Glycine max PAE1 (Proteasome subunit alpha type-5) [Q9M4T8]

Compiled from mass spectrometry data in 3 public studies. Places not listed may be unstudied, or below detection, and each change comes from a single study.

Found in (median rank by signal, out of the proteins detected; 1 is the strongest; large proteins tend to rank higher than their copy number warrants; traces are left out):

  alternative protein food	no. 260 of 4300 (1 study)
  seed	no. 250 of 3500 (1 study)
  leaf	no. 740 of 7200 (1 study)